## 7-Methylxanthine

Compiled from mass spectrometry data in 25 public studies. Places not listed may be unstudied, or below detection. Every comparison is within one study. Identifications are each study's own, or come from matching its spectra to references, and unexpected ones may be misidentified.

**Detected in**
• blood plasma (Homo sapiens)	13 studies
• urine (Homo sapiens)	4 studies
• blood serum (Homo sapiens)	3 studies
• feces (Homo sapiens)	2 studies
• feces (microbial community with Homo sapiens)	2 studies
• thyroid (Homo sapiens)	1 study
• cerebrospinal fluid (Homo sapiens)	1 study
• vitreous humor (Homo sapiens)	1 study
• liver (Macaca fascicularis)	1 study
• hepatic portal vein serum (Macaca fascicularis)	1 study

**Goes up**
• serum of adult people; Crohn disease vs non-IBD controls: 3× (n=20)

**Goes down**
• blood plasma of obese adults vs blood plasma of lean adults without neuropathy; obesity without neuropathy vs lean controls: 2.5× (n=43)
• blood plasma of obese adults vs blood plasma of lean adults without neuropathy; obese with neuropathy vs lean controls: 2.4× (n=43)
• blood plasma of healthy omnivorous adult women; 4-day vegetarian diet vs habitual omnivorous diet: 7.9× (n=35)
• stool of people with primary Clostridioides difficile infection; week 4 vs week 1 after diagnosis: 2× (n=36)
• urine of healthy omnivorous adult women; 4-day vegetarian diet vs habitual omnivorous diet: 24× (n=35)